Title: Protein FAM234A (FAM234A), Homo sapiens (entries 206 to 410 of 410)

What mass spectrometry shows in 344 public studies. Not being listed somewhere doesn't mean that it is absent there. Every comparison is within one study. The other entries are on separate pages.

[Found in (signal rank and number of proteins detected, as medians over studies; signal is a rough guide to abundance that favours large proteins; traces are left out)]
prefrontal cortex	rank 5700 of 8500 (1 study)
HMy2.C1R cells	rank 5400 of 7700 (1 study)
lung endothelial cells	rank 5700 of 8500 (1 study)
SK-MEL-2 cells	rank 5500 of 8000 (1 study)
T-REx-293 cells	rank 5900 of 8900 (1 study)
medulloblastoma	rank 5600 of 8200 (1 study)
Mast97 cells	rank 5900 of 8700 (1 study)
medulloblastoma tumor	rank 5700 of 8300 (1 study)
LNCaP cells	rank 6000 of 8800 (1 study)
MDA-MB-468 cells	rank 6600 of 11000 (1 study)
NCI-H660 cells	rank 6400 of 9500 (1 study)
prostate cancer cells	rank 6500 of 9600 (1 study)

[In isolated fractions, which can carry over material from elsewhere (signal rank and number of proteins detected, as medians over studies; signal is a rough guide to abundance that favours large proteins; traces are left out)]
pancreatic stellate cells, cell surface	rank 56 of 1800 (1 study)
BJAB cells, cell surface	rank 63 of 940 (1 study)
HF-TERT fibroblasts, cell surface (Homo sapiens with human cytomegalovirus)	rank 85 of 1700 (1 study)
BEL-1 cells, cell surface	rank 120 of 2300 (1 study)
MIA PaCa-2 cells, cell surface	rank 100 of 1300 (1 study)
PANC-1 cells, cell surface	rank 120 of 1400 (1 study)
SH-SY5Y cells, cell surface	rank 160 of 2300 (1 study)
REH cells, cell surface	rank 170 of 2300 (1 study)
RPMI 8226 cells, cell surface	rank 200 of 2900 (2 studies, 190 to 210)
SEM cells, cell surface	rank 180 of 2400 (1 study)
myeloma cell lines, cell surface	rank 110 of 850 (1 study)
B-ALL cell lines, cell surface	rank 100 of 750 (1 study)
KOPN-8 cells, cell surface	rank 200 of 2100 (1 study)
TOM-1 cells, cell surface	rank 220 of 2300 (1 study)
HFFF-TERT fibroblasts, cell surface	rank 200 of 1900 (2 studies, 160 to 240)
BV-173 cells, cell surface	rank 250 of 2500 (1 study)
HaCaT cells, cell surface	rank 210 of 1100 (1 study)
EBV B lymphoblastoid cells, cell surface	rank 330 of 2700 (1 study)
glioma cells, extracellular vesicles	rank 200 of 980 (1 study)
ARH-77 cells, cell surface	rank 330 of 2500 (1 study)
THP-1 cells, cell surface	rank 160 of 540 (1 study)
T128 cells, cell surface	rank 360 of 2800 (1 study)
RS4;11 cells, cell surface	rank 410 of 2600 (1 study)
N/TERT keratinocytes, cell surface	rank 440 of 2800 (1 study)
L363 cells, cell surface	rank 490 of 3000 (1 study)
SUP-B15 cells, cell surface	rank 450 of 2300 (1 study)
iPSC-derived astrocytes, extracellular vesicles	rank 570 of 3600 (1 study)
plasma cells, cell surface	rank 660 of 3500 (1 study)
ARPE-19 cells, early endosomes	rank 570 of 2600 (1 study)
PANC-1 cells, extracellular vesicles	rank 580 of 2500 (1 study)
MM.1S cells, cell surface	rank 640 of 2900 (1 study)
SH-SY5Y cells, plasma membrane	rank 800 of 4600 (1 study)
NBL-S cells, plasma membrane	rank 870 of 4800 (1 study)
NB-EBC1 cells, plasma membrane	rank 890 of 5000 (1 study)
neuroblastoma xenograft, plasma membrane	rank 830 of 4300 (1 study)
AMO-1 cells, cell surface	rank 740 of 3300 (2 studies, 660 to 820)
iPSC-derived astrocytes, extracellular vesicles (Homo sapiens with JC polyomavirus)	rank 780 of 3600 (1 study)
SK-N-AS cells, plasma membrane	rank 850 of 4400 (1 study)
pancreatic cancer cell lines, cell surface	rank 850 of 3600 (1 study)
K562 cells, mitochondria	rank 830 of 3100 (1 study)
HEK293T cells, extracellular vesicles	rank 920 of 3400 (2 studies, 680 to 1200)
A549 cells, late endosomes (Homo sapiens with Influenza A virus)	rank 1400 of 7200 (1 study)
SW480 cells, culture medium	rank 1200 of 5100 (1 study)
LS1034 cells, culture medium	rank 1300 of 5700 (1 study)
A549 cells, early endosomes (Homo sapiens with Influenza A virus)	rank 1500 of 7400 (1 study)
glioblastoma cells, mitochondria-associated membranes	rank 2200 of 7500 (1 study)

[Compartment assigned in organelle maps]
plasma membrane	MRC-5 cells, fibroblasts, HFFF2 cells, U2OS cells, HEK293 cells, iNeurons, A549 cells

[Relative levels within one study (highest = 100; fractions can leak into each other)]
central nervous system cancer cell lines 100, biliary tract cancer cell lines 96, upper aerodigestive tract cancer cell lines 80, kidney cancer cell lines 75, down to haematopoietic and lymphoid cancer cell lines 37
HCC1937 cells 100, MDA-MB-453 cells 92, BT-549 cells 73, SUM185PE cells 73, down to HCC1599 cells 45
hepatocytes 100, hepatic stellate cells 67, liver sinusoidal endothelial cells 26, Kupffer cells 10
BEL-1 cells cell surface 100, REH cells cell surface 97, SEM cells cell surface 89, TOM-1 cells cell surface 78, down to SUP-B15 cells cell surface 22
MHH-CALL-4 cells 100, TALL-104 cells 97, P12-ICHIKAWA cells 90, KARPAS-45 cells 85, down to HPB-ALL cells 41
MCF7 cells extracellular vesicles 100, MDA-MB-453 cells extracellular vesicles 67, ZR-75 cells extracellular vesicles 30, MDA-MB-231 cells extracellular vesicles 9
TT cells 100, KYSE-270 cells 62, SU.86.86 cells 60, COR-L24 cells 42
fractions of trophectoderm stem cells: extracellular vesicles 100
AsPC-1 cells 100, SW1990 cells 45, PANC-1 cells 39, MIA PaCa-2 cells 34, down to HPAC cells 12
fractions of HEK293T cells: REEP5-positive ER membrane vesicles 100, microsomes 33, whole 12

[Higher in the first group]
6 Gy irradiation (48 h) vs untreated, in PBRM1 knockout cells — human 1BR3-hTERT immortalized fibroblasts — 1.5-fold (n=2)
gemcitabine plus JNK-IN-8 vs gemcitabine alone — human A375 melanoma cells — 1.9-fold (n=3)
vemurafenib (24 h) vs untreated — human A375 melanoma cells — 2.8-fold (n=3)
dexamethasone (1 µM, 48 h) vs untreated — human A549 lung adenocarcinoma cells — 2-fold (n=4)
EBV infection (7 days) vs uninfected — primary B cells isolated from human peripheral blood and cultured — 1.4-fold (n=3)
EBV infection (14 days) vs uninfected — primary B cells isolated from human peripheral blood and cultured — 1.6-fold (n=3)
EBV infection (28 days) vs uninfected — primary B cells isolated from human peripheral blood and cultured — 2-fold (n=3)
ancestral SARS-CoV-2 (7 days) vs UV-inactivated ancestral virus — human Calu-3 lung adenocarcinoma cells — 1.4-fold (n=3)
ancestral SARS-CoV-2 (7 days) vs not infected — human Calu-3 lung adenocarcinoma cells — 1.5-fold (n=3)
alpha variant SARS-CoV-2 (7 days) vs not infected — human Calu-3 lung adenocarcinoma cells — 1.4-fold (n=3)
Torin vs DMSO — cultured human cells (FamB set) — 1.4-fold (n=4)
conversion into adipocyte-like cells vs non-converted fibroblasts — normal human dermal fibroblasts cultured in vitro — 4-fold (n=6)
MG132 (from 2 h after infection) vs no MG132, in vaccinia virus infection at 12 h — human HFFF-TERT fibroblasts — 1.4-fold (n=3)
10 mM FAC vs untreated — human Huh7 hepatoma cells — 1.5-fold (n=4)
10 mM FAC with copper vs untreated — human Huh7 hepatoma cells — 1.6-fold (n=4)
induced hepatocytes vs iPSCs, both control — induced hepatocytes differentiated from human iPSCs in culture vs human induced pluripotent stem cells — 1.7-fold (n=5)
day 17 of differentiation vs day 0 — human induced pluripotent stem cells differentiated into keratinocytes in culture — 1.6-fold (n=5)
day 11 of differentiation vs day 0 iPSCs — human Ff-I01 iPSCs differentiated into hepatocyte-like cells in 2D culture — 1.4-fold (n=3)
day 13 of differentiation vs day 0 iPSCs — human Ff-I01 iPSCs differentiated into hepatocyte-like cells in 2D culture — 1.8-fold (n=3)
day 17 of differentiation vs day 0 iPSCs — human Ff-I01 iPSCs differentiated into hepatocyte-like cells in 2D culture — 1.6-fold (n=2)
basal-out suspension culture vs Matrigel culture, both in differentiation medium for 6 days — human jejunal enteroids derived from adult stem cells — 3.4-fold (n=4)
pitavastatin (24 h) vs DMSO, in BRAF-inhibitor resistant cells — human K029A melanoma cells — 1.5-fold (n=3)
chronic BRAF-inhibitor resistant vs parental, both DMSO-treated — human K029A melanoma cells — 1.3-fold (n=3)
MYLIP knockdown vs non-targeting control — lysosomes isolated by Lyso-IP from human K562 CRISPRi cells (total lysosomal extract) — 1.5-fold (n=3)
ATP6V1E1 knockdown vs non-targeting control — lysosomes isolated by Lyso-IP from human K562 CRISPRi cells (total lysosomal extract) — 2-fold (n=3)
differentiation day 3 (72 h) vs proliferating myoblasts (day -1) — immortalized human KM155C25 skeletal muscle satellite cells — 1.4-fold (n=3)
differentiation day 4 (96 h) vs proliferating myoblasts (day -1) — immortalized human KM155C25 skeletal muscle satellite cells — 1.5-fold (n=3)
Melbourne Medium vs conventional DMEM, both in 2D culture — human MCF-7 breast cancer cells — 1.7-fold (n=4)
palbociclib (7 days) vs DMSO, in serum-containing medium — human MDA-MB-231 breast cancer cells — 1.6-fold (n=2)
palbociclib (7 days) vs DMSO, serum-free medium for the last 24 h — human MDA-MB-231 breast cancer cells — 1.5-fold (n=3)
10 nM crenolanib plus 50 nM HPI-1 vs DMSO control — extracellular vesicles secreted by human MOLM-14 acute myeloid leukemia cells — 1.4-fold (n=3)
DOT1L inhibitor plus EZH2 inhibitor vs DMSO — human OCI-Ly18 diffuse large B cell lymphoma cells — 2.3-fold (n=4)
RMC-7977 (168 h) vs DMSO — human PANC-1 pancreatic cancer cells — 1.5-fold (n=3)
5 uM brequinar (24 h) vs DMSO — human PaTu-8988T pancreatic cancer cells — 1.4-fold (n=3)
day 8 vs day 0 of neuronal induction, 2D culture — human ReNcell neural stem cells differentiated into neurons — 1.4-fold (n=2)
day 18 vs day 0 of neuronal induction, 2D culture — human ReNcell neural stem cells differentiated into neurons — 1.6-fold (n=2)
day 8 vs day 0 of neuronal induction, 3D culture — human ReNcell neural stem cells differentiated into neurons — 1.4-fold (n=2)
day 18 vs day 0 of neuronal induction, 3D culture — human ReNcell neural stem cells differentiated into neurons — 1.7-fold (n=2)
retinoic acid in 10% FBS for 6 days vs undifferentiated — human SH-SY5Y neuroblastoma cells — 4-fold (n=3)
retinoic acid then retinoic acid plus TPA in 10% FBS for 6 days vs undifferentiated — human SH-SY5Y neuroblastoma cells — 1.7-fold (n=3)
retinoic acid in 3% FBS for 6 days vs undifferentiated — human SH-SY5Y neuroblastoma cells — 2.4-fold (n=3)
differentiation for 10 days vs undifferentiated, wild type — human SH-SY5Y neuroblastoma cells — 2.6-fold (n=3)
500 nM decitabine vs untreated — human SKOV3-IP1 ovarian cancer cells — 1.7-fold (n=3)
EZH2 inhibitor vs DMSO — human SU-DHL-6 diffuse large B cell lymphoma cells — 1.7-fold (n=4)
DOT1L inhibitor plus EZH2 inhibitor vs DMSO — human SU-DHL-6 diffuse large B cell lymphoma cells — 2.1-fold (n=4)
temozolomide for 6 days vs untreated — human U251 glioblastoma cells under continuous temozolomide treatment — 1.5-fold (n=5)
IFN-γ (24 h) vs untreated control at 24 h — human U-2 OS osteosarcoma cells — quantified only in IFN-γ 24 h (n=3)
CKD stage 5 vs healthy controls — urine of adult people — 8.6-fold (n=6)
CKD stage 5 vs CKD stage 1 — urine of adult people — 5.4-fold (n=9)

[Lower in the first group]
influenza A virus infection (18 h) vs mock — human A549 cells — 1.8-fold (n=3)
tubercidin vs DMSO, SARS-CoV infected — human A549-ACE2 cells — quantified only in SARS-CoV DMSO (n=4)
CHIR99021 plus IFN-gamma vs untreated — concentrated conditioned medium of human bone marrow-derived multipotent stromal cells cultured in serum-free medium — 1.7-fold (n=4)
triple-negative breast tumor vs matched adjacent non-tumor tissue — surgically resected breast tissue from patients with triple-negative breast cancer — 1.7-fold (n=9)
SARS-CoV-2 infection (24 h) vs mock — human Calu-3 cells — 1.4-fold (n=3)
doxycycline-induced EWSR1-ERG knockdown vs untreated — human EW-3 Ewing sarcoma cells with doxycycline-inducible EWSR1-ERG shRNA — 1.8-fold (n=3)
auxin-induced UPF1 depletion (24 h) vs DMSO — human HCT116 cells with auxin-inducible degron-tagged UPF1 — 1.5-fold (n=4)
BI03058451 (1 µM, 24 h) vs DMSO — human HEK293 cells — 1.3-fold (n=3)
CC-885 (1 µM, 24 h) vs DMSO — human HEK293 cells — 1.4-fold (n=3)
COX6B1 knockout vs wild type — human HEK293 cells — 1.6-fold (n=3)
hypoxia (1% O2, 1 week) vs normoxia (21% O2) — human HEK293 wild-type cells — 1.5-fold (n=3)
MLN4924 (2 µM, 24 h) vs DMSO — human HEK293T cells — 1.7-fold (n=3)
MG132 vs DMSO in complete medium — human HEK293T cells — 1.8-fold (n=4)
MG132 vs DMSO in cysteine-free medium — human HEK293T cells — 1.9-fold (n=4)
MLN4924 vs DMSO in cysteine-free medium — human HEK293T cells — 1.6-fold (n=4)
vaccinia virus infection (18 h) vs mock — human HFFF-TERT fibroblasts, cell-surface glycoprotein enrichment — 1.5-fold (n=2)
narciclasine (24 h) vs DMSO — human HMC3 microglial cells — 1.5-fold (n=3)
day 8 vs day 0 of neuronal differentiation — H9 human embryonic stem cells differentiating into induced neurons by NGN2 induction — 1.4-fold (n=2)
day 12 vs day 0 of neuronal differentiation — H9 human embryonic stem cells differentiating into induced neurons by NGN2 induction — 1.4-fold (n=2)
iPSC 201B7 vs parental dermal fibroblasts — human induced pluripotent stem cells 201B7 vs human dermal fibroblasts HDF1388 in culture — 1.9-fold (n=3)
iPSC-derived endothelial cells (day 21) vs undifferentiated iPSCs — human iPSC-derived endothelial cells vs human induced pluripotent stem cells — 4.2-fold (n=3)
day 10 of neuronal differentiation vs undifferentiated iPSCs — human KOLF2.1J iPSCs differentiated into neurons in culture — 1.6-fold (n=5)
day 14 of neuronal differentiation vs undifferentiated iPSCs — human KOLF2.1J iPSCs differentiated into neurons in culture — 1.6-fold (n=5)
day 21 of neuronal differentiation vs undifferentiated iPSCs — human KOLF2.1J iPSCs differentiated into neurons in culture — 1.6-fold (n=5)
day 4 of differentiation vs day 0 iPSCs — human Ff-I01 iPSCs differentiated into hepatocyte-like cells in 2D culture — 2.2-fold (n=2)
day 21 of differentiation vs day 0 iPSCs — human Ff-I01 iPSCs differentiated into hepatocyte-like cells in 2D culture — 1.8-fold (n=3)
erdafitinib-resistant vs parental — human JMSU1 bladder cancer cells — 1.7-fold (n=3)
pitavastatin plus GGPP vs pitavastatin alone, in BRAF-inhibitor resistant cells — human K029A melanoma cells — 1.4-fold (n=3)
IGF1 supplementation vs none, day 3 of differentiation — primary human myotubes differentiated in culture from skeletal muscle myoblasts in serum-free medium — 1.7-fold (n=4)
radioresistant OE33R vs parental radiosensitive OE33P — human OE33 oesophageal adenocarcinoma cells — 1.5-fold (n=4)
5 uM brequinar (7 days) vs DMSO — human PaTu-8902 pancreatic cancer cells — 1.4-fold (n=3)
12 h after enzymatic dissociation vs undissociated monolayer — human induced pluripotent stem cell-derived retinal pigment epithelium monolayers — 2.5-fold (n=3)
10 µM TCBPA vs DMSO (8 days) — in vitro differentiated human SGBS adipocytes — 1.5-fold (n=4)
temozolomide for 21 days vs untreated — human U251 glioblastoma cells under continuous temozolomide treatment — 1.5-fold (n=5)
recipients 4 weeks after transplantation vs donors before transplantation — urine of people in living kidney transplantation — 1.9-fold (n=23)
1 nM R1881 for 28 h vs DMSO — human VCaP prostate cancer cells after 2 days in hormone-deprived medium — 1.5-fold (n=3)

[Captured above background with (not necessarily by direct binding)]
HA-SARS-CoV-2 ORF3 pull-down vs control pull-down — anti-HA pull-downs from human A549 cells expressing HA-tagged viral proteins — quantified only in SARS2 ORF3 (n=4)
HA-SARS-CoV ORF8 pull-down vs control pull-down — anti-HA pull-downs from human A549 cells expressing HA-tagged viral proteins — quantified only in SARS ORF8 (n=4)
wild-type KRAS PhastID pull-down vs no-bait control — PhastID proximity-labeling streptavidin pull-downs from human A549 cells — quantified only in KRAS WT bait (n=3)
KRAS G12C PhastID pull-down vs no-bait control — PhastID proximity-labeling streptavidin pull-downs from human A549 cells — quantified only in KRAS G12C bait (n=3)
KRAS G12D PhastID pull-down vs no-bait control — PhastID proximity-labeling streptavidin pull-downs from human A549 cells — quantified only in KRAS G12D bait (n=3)
KRAS G12V PhastID pull-down vs no-bait control — PhastID proximity-labeling streptavidin pull-downs from human A549 cells — quantified only in KRAS G12V bait (n=3)
FLAG-PLIN5 pull-down vs FLAG-β-Gal pull-down — anti-FLAG pull-downs from human AC16 cardiomyocytes — quantified only in PLIN5 wt IP (n=3)
FLAG-PLIN5(Δ461-463) pull-down vs FLAG-β-Gal pull-down — anti-FLAG pull-downs from human AC16 cardiomyocytes — quantified only in PLIN5 Δ461-463 IP (n=3)
anti-PD-L1 proximity biotinylation pull-down vs IgG1 isotype control — streptavidin pull-downs of surface proximity-biotinylated proteins from human BLM melanoma cells — 4-fold (n=3)
Kir2.1 wild-type BioID vs transmembrane control BioID — BirA*-FLAG bait BioID streptavidin pull-downs from human Flp-In T-REx 293 cells — quantified only in Kir2.1 WT (n=3)
biotinylated glycoproteins vs non-biotinylated background, parental cells — cell surface of human 293T cells — 94-fold (n=4)
biotinylated glycoproteins vs non-biotinylated background, TECPR2 mutant cells — cell surface of human 293T cells — 280-fold (n=4)
EV RNA-tagged pull-down vs control, 1 h co-incubation — RNA-binding protein pull-downs from human Jurkat T cells co-incubated with EVs from RBE cells — quantified only in EV RNA 1 h (n=3)
EV RNA-tagged pull-down vs control, 3 h co-incubation — RNA-binding protein pull-downs from human Jurkat T cells co-incubated with EVs from RBE cells — quantified only in EV RNA 3 h (n=3)
EV RNA-tagged pull-down vs control, 5 h co-incubation — RNA-binding protein pull-downs from human Jurkat T cells co-incubated with EVs from RBE cells — quantified only in EV RNA 5 h (n=3)
GFP-TSPN6 pull-down vs GFP alone — anti-GFP pull-downs from human MCF-7 cells overexpressing GFP-tagged proteins vs anti-GFP pull-downs from human MCF-7 cells overexpressing GFP — quantified only in GFP-TSPN6 (n=4)
biotin-labelled surface pull-down vs no-biotin control — surface-biotinylated proteins from human NCH82 glioblastoma cells — quantified only in NCH82 biotin (n=3)
Ac4GalNAz-labelled pull-down vs vehicle (DMSO) pull-down — streptavidin pull-downs of newly synthesized extracellular matrix proteins from human NCI-H358 lung carcinoma cells grown in decellularized rat lung scaffolds — quantified only in scaffold Ac4GalNAz (n=3)
basolateral biotinylated pull-down vs non-biotinylated background — NeutrAvidin pull-downs from polarized human T84 cell monolayers on transwell inserts — 6-fold (n=4)
biotin-labelled surface pull-down vs no-biotin control — surface-biotinylated proteins from human U-87 MG glioblastoma cells — quantified only in U87 biotin (n=3)
surface-biotinylated capture vs control capture, normoxia — streptavidin pull-downs from human U87MG glioma cells — quantified only in Surface normoxia (n=3)
surface-biotinylated capture vs control capture, hypoxia — streptavidin pull-downs from human U87MG glioma cells — quantified only in Surface hypoxia (n=3)
endocytosed biotinylated capture vs control capture, normoxia — streptavidin pull-downs from human U87MG glioma cells — quantified only in Endocytosed normoxia (n=3)
endocytosed biotinylated capture vs control capture, hypoxia — streptavidin pull-downs from human U87MG glioma cells — quantified only in Endocytosed hypoxia (n=3)

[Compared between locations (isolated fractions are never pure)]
P1 subpopulation vs unfractionated bulk sEVs — Homo sapiens cardiac progenitor cells extracellular vesicles — 2-fold higher (n=4)
P2 subpopulation vs unfractionated bulk sEVs — Homo sapiens cardiac progenitor cells extracellular vesicles — 1.7-fold higher (n=4)
membrane/organelle fraction vs cytosol, resting cells — Homo sapiens CD4+ T cells — 4.5-fold higher (n=3)
exomeres vs extracellular vesicle pellet, 2D culture — conditioned medium of human DiFi colorectal cancer cells — quantified only in EV pellet 2D (n=3)
supermeres vs extracellular vesicle pellet, 2D culture — conditioned medium of human DiFi colorectal cancer cells — quantified only in EV pellet 2D (n=3)
30,000 g pellet vs 10,000 g pellet — extracellular vesicles from conditioned medium of human Jurkat cells — 2.7-fold higher (n=3)
100,000 g pellet vs 10,000 g pellet — extracellular vesicles from conditioned medium of human Jurkat cells — 4.5-fold higher (n=3)
liver sinusoidal endothelial cells vs hepatocytes — Homo sapiens — 3.8-fold lower (n=3)
MDA-MB-231 exosomes vs MCF7 exosomes — Homo sapiens extracellular vesicles — 11-fold lower (n=4)
nucleus vs cytosol — human neural stem cells — 1.9-fold higher (n=4)
small extracellular vesicles vs cell lysate — human SW480 colorectal cancer cells — quantified only in SW480 sEV (n=3)
small extracellular vesicles vs cell lysate — human SW620 colorectal cancer cells — quantified only in SW620 sEV (n=3)
large extracellular vesicles vs cell lysate — human SW620 colorectal cancer cells — quantified only in SW620 lEV (n=3)
extracellular vesicles vs whole cell lysate — Homo sapiens trophectoderm stem cells — quantified only in EVs (n=6)

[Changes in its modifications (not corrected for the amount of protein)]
S21 phosphorylation (Q9H0X4): SARS-CoV-2 infection (24 h) vs mock — human A549-ACE2 cells — 1.6-fold lower (n=3)
S21 phosphorylation (Q9H0X4): 30 min anti-IgM stimulation vs unstimulated, both with DMSO solvent — human BL-2 Burkitt lymphoma cells — 1.7-fold lower (n=2)
S21 phosphorylation (Q9H0X4): 10% serum (10 min) vs untreated — human cardiac myocytes (HCM) in culture — 3.2-fold lower (n=4)
S21 phosphorylation (Q9H0X4): 10% serum (10 min) vs untreated — human HaCaT cells — 1.6-fold lower (n=4)
S21 phosphorylation (Q9H0X4): monkeypox virus infection (24 h) vs mock — human foreskin fibroblast HFF-1 cells — 1.7-fold lower (n=5)
S21 phosphorylation (Q9H0X4): activation for 18 h vs unstimulated — human Jurkat T cells — 2.1-fold lower (n=3)
S21 phosphorylation (Q9H0X4): 10% serum (10 min) vs untreated — human ML-1 cells — 3.6-fold lower (n=4)
S21 phosphorylation (Q9H0X4): vvDD-IL2 vaccinia virus infection vs mock — human PANC-1 pancreatic carcinoma cells — 1.9-fold lower (n=4)
S21 phosphorylation (Q9H0X4): 2 µM rosiglitazone vs solvent control — differentiated human SGBS adipocytes at day 12 — 2.3-fold lower (n=4)
S21 phosphorylation (Q9H0X4): differentiated adipocytes (solvent) vs preadipocytes — differentiated human SGBS adipocytes at day 12 vs human SGBS preadipocytes — 9.7-fold higher (n=4)
S21 phosphorylation (Q9H0X4): 4 days vs 0 min of differentiation — human pluripotent stem cells differentiating into cerebral organoids — 1.4-fold higher (n=4)
S21 phosphorylation (Q9H0X4): 8 days vs 0 min of differentiation — human pluripotent stem cells differentiating into cerebral organoids — 1.6-fold higher (n=4)
S21 phosphorylation (Q9H0X4): 10 µM ALGERNON (72 h) vs untreated — human U251 glioblastoma cells — 1.5-fold lower (n=4)